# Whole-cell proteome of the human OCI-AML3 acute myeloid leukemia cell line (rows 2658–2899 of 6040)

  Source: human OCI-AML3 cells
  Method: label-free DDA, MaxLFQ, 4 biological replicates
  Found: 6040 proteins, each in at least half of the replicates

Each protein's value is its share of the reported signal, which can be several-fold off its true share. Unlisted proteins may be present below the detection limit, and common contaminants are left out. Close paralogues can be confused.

  Lysocardiolipin acyltransferase 1 (LCLAT1): 46 ppm
  Oligoribonuclease, mitochondrial (REXO2): 46 ppm
  Nucleolar protein 11 (NOL11): 46 ppm
  Inactive ubiquitin thioesterase OTULINL (OTULINL): 46 ppm
  Prolyl 3-hydroxylase OGFOD1 (OGFOD1): 46 ppm
  Kanadaptin (SLC4A1AP): 46 ppm
  Chaperone Ric-8A (RIC8A): 46 ppm
  Protein phosphatase inhibitor 2 (PPP1R2/PPP1R2B): 46 ppm
  Cyclin-dependent kinases regulatory subunit 1 (CKS1B): 46 ppm
  Myosin-14 (MYH14): 46 ppm
  Rho guanine nucleotide exchange factor 7 (ARHGEF7): 46 ppm
  Chromatin assembly factor 1 subunit A (CHAF1A): 45 ppm
  Protein disulfide isomerase CRELD2 (CRELD2): 45 ppm
  ATP-dependent RNA helicase DDX51 (DDX51): 45 ppm
  Lariat debranching enzyme (DBR1): 45 ppm
  Kinetochore-associated protein 1 (KNTC1): 45 ppm
  Caspase-2 (CASP2): 45 ppm
  DnaJ homolog subfamily C member 10 (DNAJC10): 45 ppm
  RNA-binding protein 12B (RBM12B): 45 ppm
  Histone-arginine methyltransferase CARM1 (CARM1): 45 ppm
  Phosphatidylserine synthase 1 (PTDSS1): 45 ppm
  Peroxisomal membrane protein PEX14 (PEX14): 45 ppm
  Short/branched chain specific acyl-CoA dehydrogenase, mitochondrial (ACADSB): 45 ppm
  VPS35 endosomal protein-sorting factor-like (VPS35L): 45 ppm
  Regulator of microtubule dynamics protein 1 (RMDN1): 45 ppm
  Carnitine O-acetyltransferase (CRAT): 45 ppm
  Mitochondrial intermembrane space import and assembly protein 40 (CHCHD4): 45 ppm
  Spliceosome-associated protein CWC15 homolog (CWC15): 45 ppm
  Large ribosomal subunit protein mL66 (MRPS18A): 45 ppm
  Small EDRK-rich factor 2 (SERF2): 45 ppm
  Exosome complex component RRP42 (EXOSC7): 45 ppm
  NIF3-like protein 1 (NIF3L1): 45 ppm
  Kelch-like ECH-associated protein 1 (KEAP1): 45 ppm
  Large ribosomal subunit protein uL4m (MRPL4): 45 ppm
  Ferritin heavy chain (FTH1): 45 ppm
  Ubiquitin-conjugating enzyme E2 Q1 (UBE2Q1): 45 ppm
  Coiled-coil domain-containing protein 88B (CCDC88B): 45 ppm
  Large ribosomal subunit protein uL29m (MRPL47): 45 ppm
  Polynucleotide 5'-hydroxyl-kinase NOL9 (NOL9): 45 ppm
  Dual specificity protein phosphatase 12 (DUSP12): 44 ppm
  Gamma-taxilin (TXLNG): 44 ppm
  Glycogen synthase kinase-3 beta (GSK3B): 44 ppm
  LIM domain and actin-binding protein 1 (LIMA1): 44 ppm
  Proteasome maturation protein (POMP): 44 ppm
  Thioredoxin domain-containing protein 9 (TXNDC9): 44 ppm
  Tudor-interacting repair regulator protein (NUDT16L1): 44 ppm
  Glutaryl-CoA dehydrogenase, mitochondrial (GCDH): 44 ppm
  DNA-directed RNA polymerase, mitochondrial (POLRMT): 44 ppm
  P-selectin glycoprotein ligand 1 (SELPLG): 44 ppm
  Golgi-associated PDZ and coiled-coil motif-containing protein (GOPC): 44 ppm
  Syntaxin-4 (STX4): 44 ppm
  Mannose-1-phosphate guanylyltransferase regulatory subunit alpha (GMPPA): 44 ppm
  Protein LSM14 homolog B (LSM14B): 44 ppm
  Cleavage stimulation factor subunit 2 (CSTF2): 44 ppm
  BRI3-binding protein (BRI3BP): 44 ppm
  GRAM domain-containing protein 4 (GRAMD4): 44 ppm
  SWI/SNF-related matrix-associated actin-dependent regulator of chromatin subfamily B member 1 (SMARCB1): 44 ppm
  MYND-type zinc finger-containing chromatin reader ZMYND8 (ZMYND8): 44 ppm
  Large ribosomal subunit protein mL62 (MRPL58): 44 ppm
  Eukaryotic translation initiation factor 2D (EIF2D): 44 ppm
  Polycomb protein SUZ12 (SUZ12): 44 ppm
  Synaptosomal-associated protein 29 (SNAP29): 44 ppm
  Stromal membrane-associated protein 2 (SMAP2): 44 ppm
  RNA polymerase II subunit A C-terminal domain phosphatase (CTDP1): 44 ppm
  LEM domain-containing protein 2 (LEMD2): 44 ppm
  Coiled-coil-helix-coiled-coil-helix domain-containing protein 7 (CHCHD7): 44 ppm
  DNA mismatch repair protein Msh3 (MSH3): 44 ppm
  Inhibitor of nuclear factor kappa-B kinase subunit beta (IKBKB): 44 ppm
  Nuclear valosin-containing protein-like (NVL): 44 ppm
  E3 ubiquitin-protein ligase TRIM33 (TRIM33): 44 ppm
  Ubiquitin-conjugating enzyme E2 J1 (UBE2J1): 44 ppm
  Large subunit GTPase 1 homolog (LSG1): 44 ppm
  Dihydropteridine reductase (QDPR): 44 ppm
  Small ribosomal subunit protein mS26 (MRPS26): 44 ppm
  Anaphase-promoting complex subunit 7 (ANAPC7): 44 ppm
  UV excision repair protein RAD23 homolog A (RAD23A): 44 ppm
  N-alpha-acetyltransferase 25, NatB auxiliary subunit (NAA25): 44 ppm
  DNA-directed RNA polymerases I and III subunit RPAC2 (POLR1D): 44 ppm
  Large ribosomal subunit protein bL9m (MRPL9): 44 ppm
  Mothers against decapentaplegic homolog 3 (SMAD3): 44 ppm
  Transcription initiation factor IIE subunit beta (GTF2E2): 44 ppm
  DCC-interacting protein 13-alpha (APPL1): 44 ppm
  MAP7 domain-containing protein 3 (MAP7D3): 44 ppm
  Ribonuclease K6 (RNASE6): 43 ppm
  Equilibrative nucleoside transporter 1 (SLC29A1): 43 ppm
  KRR1 small subunit processome component homolog (KRR1): 43 ppm
  Dr1-associated corepressor (DRAP1): 43 ppm
  Zinc finger protein 516 (ZNF516): 43 ppm
  Ras-related protein Rab-5B (RAB5B): 43 ppm
  Thioredoxin-related transmembrane protein 2 (TMX2): 43 ppm
  Engulfment and cell motility protein 2 (ELMO2): 43 ppm
  ADP-ribosylation factor GTPase-activating protein 1 (ARFGAP1): 43 ppm
  KIF-binding protein (KIFBP): 43 ppm
  PDZ and LIM domain protein 2 (PDLIM2): 43 ppm
  Spermatogenesis-defective protein 39 homolog (VIPAS39): 43 ppm
  Cartilage-associated protein (CRTAP): 43 ppm
  NADH dehydrogenase [ubiquinone] 1 beta subcomplex subunit 5, mitochondrial (NDUFB5): 43 ppm
  DNA repair protein complementing XP-C cells (XPC): 43 ppm
  Vacuolar protein sorting-associated protein 28 homolog (VPS28): 43 ppm
  sn-1-specific diacylglycerol lipase ABHD11 (ABHD11): 43 ppm
  Tensin-3 (TNS3): 43 ppm
  Deoxycytidylate deaminase (DCTD): 43 ppm
  WD repeat-containing protein 55 (WDR55): 43 ppm
  RELA protein (RELA): 43 ppm
  Xaa-Arg dipeptidase (PM20D2): 43 ppm
  Tetratricopeptide repeat protein 4 (TTC4): 43 ppm
  Testis-expressed protein 264 (TEX264): 43 ppm
  AT-rich interactive domain-containing protein 3A (ARID3A): 43 ppm
  Fatty acid CoA ligase Acsl3 (ACSL3): 43 ppm
  Protein phosphatase 1B (PPM1B): 42 ppm
  Protein BUD31 homolog (BUD31): 42 ppm
  Protein 4.1 (EPB41): 42 ppm
  Mannose-1-phosphate guanylyltransferase catalytic subunit beta (GMPPB): 42 ppm
  Rootletin (CROCC): 42 ppm
  General transcription and DNA repair factor IIH helicase subunit XPD (ERCC2): 42 ppm
  Calcium-binding and coiled-coil domain-containing protein 2 (CALCOCO2): 42 ppm
  Proline-rich protein PRCC (PRCC): 42 ppm
  Exocyst complex component 2 (EXOC2): 42 ppm
  Cyclin-dependent kinase 4 (CDK4): 42 ppm
  Queuosine 5'-phosphate N-glycosylase/hydrolase (QNG1): 42 ppm
  Lipid scramblase CLPTM1L (CLPTM1L): 42 ppm
  E3 ubiquitin-protein ligase TRIM65 (TRIM65): 42 ppm
  Serine/threonine-protein phosphatase 4 catalytic subunit (PPP4C): 42 ppm
  Anillin (ANLN): 42 ppm
  Esterase OVCA2 (OVCA2): 42 ppm
  Ribosome maturation protein SBDS (SBDS): 42 ppm
  DCN1-like protein 5 (DCUN1D5): 42 ppm
  Friend leukemia integration 1 transcription factor (FLI1): 42 ppm
  Aladin (AAAS): 42 ppm
  Rab GTPase-activating protein 1 (RABGAP1): 42 ppm
  Very-long-chain (3R)-3-hydroxyacyl-CoA dehydratase 3 (HACD3): 42 ppm
  Pleckstrin homology domain-containing family O member 2 (PLEKHO2): 42 ppm
  Transcription and mRNA export factor ENY2 (ENY2): 42 ppm
  Guanine nucleotide-binding protein-like 3-like protein (GNL3L): 42 ppm
  Bifunctional 3'-phosphoadenosine 5'-phosphosulfate synthase 1 (PAPSS1): 42 ppm
  Bifunctional UDP-N-acetylglucosamine 2-epimerase/N-acetylmannosamine kinase (GNE): 42 ppm
  Leucine zipper protein 1 (LUZP1): 42 ppm
  Protein RER1 (RER1): 42 ppm
  ATP-dependent RNA helicase SUPV3L1, mitochondrial (SUPV3L1): 42 ppm
  V-type proton ATPase subunit d 1 (ATP6V0D1): 42 ppm
  Charged multivesicular body protein 7 (CHMP7): 41 ppm
  RRP15-like protein (RRP15): 41 ppm
  BPTF-associated chromatin complex component 1 (BACC1): 41 ppm
  UDP-glucose 4-epimerase (GALE): 41 ppm
  Protein BRICK1 (BRK1): 41 ppm
  60S ribosomal export protein NMD3 (NMD3): 41 ppm
  Beta-arrestin-2 (ARRB2): 41 ppm
  TBC1 domain family member 10B (TBC1D10B): 41 ppm
  Probable ATP-dependent RNA helicase DDX59 (DDX59): 41 ppm
  Serine beta-lactamase-like protein LACTB, mitochondrial (LACTB): 41 ppm
  N(4)-(beta-N-acetylglucosaminyl)-L-asparaginase (AGA): 41 ppm
  IgG receptor FcRn large subunit p51 (FCGRT): 41 ppm
  GPI-anchor transamidase component PIGT (PIGT): 41 ppm
  Large ribosomal subunit protein mL63 (MRPL57): 41 ppm, seen in 3 of 4
  Peptidyl-prolyl cis-trans isomerase NIMA-interacting 4 (PIN4): 41 ppm
  NudC domain-containing protein 2 (NUDCD2): 41 ppm
  Vacuolar protein sorting-associated protein 18 homolog (VPS18): 41 ppm
  Putative lipid scramblase CLPTM1 (CLPTM1): 41 ppm
  DENN domain-containing protein 3 (DENND3): 41 ppm
  Membrane-associated progesterone receptor component 2 (PGRMC2): 41 ppm
  NADH dehydrogenase [ubiquinone] 1 alpha subcomplex assembly factor 2 (NDUFAF2): 41 ppm
  NADH dehydrogenase [ubiquinone] 1 beta subcomplex subunit 4 (NDUFB4): 41 ppm
  Rho GTPase-activating protein 35 (ARHGAP35): 41 ppm
  Lysine-specific demethylase 2A (KDM2A): 41 ppm
  Transcription initiation factor IIB (GTF2B): 41 ppm
  Nucleolar protein 9 (NOP9): 41 ppm
  Protein disulfide-isomerase A5 (PDIA5): 41 ppm
  Large ribosomal subunit protein uL24m (MRPL24): 41 ppm
  Glucosamine-6-phosphate deaminase 1 (GNPDA1): 41 ppm
  Histone-lysine N-methyltransferase NSD3 (NSD3): 41 ppm
  Histone-lysine N-methyltransferase EHMT1 (EHMT1): 41 ppm
  RNA ligase 1 (RLIG1): 41 ppm
  Pre-mRNA-splicing factor ISY1 homolog (ISY1): 41 ppm
  Chitobiosyldiphosphodolichol beta-mannosyltransferase (ALG1): 41 ppm
  NBAS subunit of NRZ tethering complex (NBAS): 41 ppm
  Dolichyl-diphosphooligosaccharide--protein glycosyltransferase subunit MAGT1 (MAGT1): 41 ppm
  CCR4-NOT transcription complex subunit 2 (CNOT2): 41 ppm
  mRNA cap guanine-N(7) methyltransferase (RNMT): 41 ppm
  Protein PRRC1 (PRRC1): 41 ppm
  RAS protein activator like-3 (RASAL3): 41 ppm
  General transcription factor 3C polypeptide 2 (GTF3C2): 40 ppm
  Probable helicase with zinc finger domain (HELZ): 40 ppm
  Adenosine deaminase (ADA): 40 ppm
  Active breakpoint cluster region-related protein (ABR): 40 ppm
  Elongation factor-like GTPase 1 (EFL1): 40 ppm
  Vacuolar protein sorting-associated protein 33B (VPS33B): 40 ppm
  Glycogen debranching enzyme (AGL): 40 ppm
  ATP-dependent RNA helicase DHX8 (DHX8): 40 ppm
  Gasdermin-D (GSDMD): 40 ppm
  mRNA-decapping enzyme 1A (DCP1A): 40 ppm
  High mobility group protein 20A (HMG20A): 40 ppm
  Large ribosomal subunit protein uL11m (MRPL11): 40 ppm
  Bromodomain-containing protein 2 (BRD2): 40 ppm
  Transcription factor ETV6 (ETV6): 40 ppm
  Transcriptional regulator QRICH1 (QRICH1): 40 ppm
  CD63 antigen (CD63): 40 ppm
  Glutathione hydrolase 1 proenzyme (GGT1): 40 ppm
  Protein ZNRD2 (ZNRD2): 40 ppm
  CREB-binding protein (CREBBP): 40 ppm
  Type-1 angiotensin II receptor-associated protein (AGTRAP): 40 ppm
  BRISC and BRCA1-A complex member 1 (BABAM1): 40 ppm
  Peroxisomal membrane protein 11B (PEX11B): 40 ppm
  Proteasome assembly chaperone 1 (PSMG1): 40 ppm
  NADH dehydrogenase [ubiquinone] 1 alpha subcomplex assembly factor 4 (NDUFAF4): 40 ppm
  Cytochrome c oxidase assembly protein COX20, mitochondrial (COX20): 40 ppm
  Zinc finger MYM-type protein 4 (ZMYM4): 40 ppm
  Suppressor of SWI4 1 homolog (PPAN): 40 ppm
  Aldehyde dehydrogenase family 3 member A2 (ALDH3A2): 40 ppm
  Procollagen-lysine,2-oxoglutarate 5-dioxygenase 1 (PLOD1): 40 ppm
  Large ribosomal subunit protein mL43 (MRPL43): 40 ppm
  Ribosomal protein S6 kinase beta-1 (RPS6KB1): 40 ppm
  Negative elongation factor C/D (NELFCD): 40 ppm
  Cytosolic iron-sulfur assembly component 2B (CIAO2B): 39 ppm
  Protein FAM3C (FAM3C): 39 ppm
  Small ribosomal subunit protein bS16m (MRPS16): 39 ppm
  DNA dC->dU-editing enzyme APOBEC-3C (APOBEC3C): 39 ppm
  Splicing regulatory glutamine/lysine-rich protein 1 (SREK1): 39 ppm
  Ras-related protein Ral-B (RALB): 39 ppm
  Man(5)GlcNAc(2)-PP-dolichol translocation protein RFT1 (RFT1): 39 ppm
  GTP-binding protein Rheb (RHEB): 39 ppm
  Kinesin-like protein KIF20B (KIF20B): 39 ppm
  Differentially expressed in FDCP 6 homolog (DEF6): 39 ppm
  Complex I intermediate-associated protein 30, mitochondrial (NDUFAF1): 39 ppm
  Large ribosomal subunit protein uL3m (MRPL3): 39 ppm
  TSC22 domain family protein 4 (TSC22D4): 39 ppm
  Ragulator complex protein LAMTOR3 (LAMTOR3): 39 ppm
  Dual specificity mitogen-activated protein kinase kinase 4 (MAP2K4): 39 ppm
  Armadillo repeat-containing protein 8 (ARMC8): 39 ppm
  U6 snRNA-associated Sm-like protein LSm2 (LSM2): 39 ppm
  RAC-alpha serine/threonine-protein kinase (AKT1): 39 ppm
  DnaJ homolog subfamily C member 5 (DNAJC5): 39 ppm
  Ubiquitin conjugation factor E4 B (UBE4B): 39 ppm
  Zinc finger protein 143 (ZNF143): 39 ppm
  Small ribosomal subunit protein mS40 (MRPS18B): 39 ppm
  Ras-related protein Rab-3D (RAB3D): 39 ppm
  Peptidyl-tRNA hydrolase 2, mitochondrial (PTRH2): 39 ppm
  Tapasin (TAPBP): 39 ppm
  DNA-directed RNA polymerase I subunit RPA34 (POLR1G): 39 ppm
  Putative phospholipase B-like 2 (PLBD2): 39 ppm
  Cyclin-dependent kinase 13 (CDK13): 39 ppm
  Transmembrane 9 superfamily member 4 (TM9SF4): 39 ppm
  Transcription intermediary factor 1-alpha (TRIM24): 39 ppm